## Tropinone reductase homolog At5g06060 (At5g06060) in Arabidopsis thaliana [Q9LHT0]

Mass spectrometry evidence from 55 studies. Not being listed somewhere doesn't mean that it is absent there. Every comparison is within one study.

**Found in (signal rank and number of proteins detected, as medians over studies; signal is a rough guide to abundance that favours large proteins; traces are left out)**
• seed [#350 of 1400 (3 studies, 330 to 360)]
• leaf epidermis [#570 of 3700 (1 study)]
• dry seed [#610 of 2800 (1 study)]
• leaf epidermis (Arabidopsis thaliana with Fusarium graminearum) [#830 of 3600 (1 study)]
• shoot [#910 of 4100 (6 studies, 370 to 1200)]
• rosette [#870 of 3100 (4 studies, 550 to 1200)]
• seedling (Arabidopsis thaliana with Actinacidiphila cocklensis) [#800 of 2400 (1 study)]
• seedling (Arabidopsis thaliana with Actinacidiphila bryophytorum) [#830 of 2400 (1 study)]
• seedling [#1100 of 3800 (17 studies, middle half 840 to 1300)]
• whole plant [#1200 of 4600 (5 studies, 900 to 2100)]
• leaf [#950 of 2600 (14 studies, middle half 740 to 1100)]
• root [#2400 of 5700 (6 studies, 1500 to 2900)]
• cell suspension culture [#2500 of 4800 (1 study)]

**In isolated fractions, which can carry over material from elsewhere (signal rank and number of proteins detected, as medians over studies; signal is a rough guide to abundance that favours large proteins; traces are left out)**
• seed, monosomes [#620 of 6300 (1 study)]
• seed, polysomes [#1100 of 5300 (1 study)]
• hypocotyl, cytosol [#820 of 2900 (1 study)]
• cell suspension culture, soluble fraction [#1500 of 6000 (1 study)]

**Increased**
• seeds of Arabidopsis thaliana accession Cvi-0 vs seeds of Arabidopsis thaliana accession Col-0; Cvi-0 vs Col-0, imbibed seeds, monosomal fraction: 2.7× (n=3)
• whole Arabidopsis thaliana plants; var1-1 mutant vs wild type, under cold stress at 12 °C: 1.5× (n=3)
• Arabidopsis thaliana cell suspension cultures; light-grown vs dark-grown: 1.8× (n=4)

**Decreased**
• seedlings of Arabidopsis thaliana Col-0; 150 mM NaCl for 2 days vs untreated, in Col-0: 1.6× (n=3)
• 6-day-old Arabidopsis thaliana Col-0 seedlings; lincomycin vs untreated, in Col-0: 1.5× (n=3)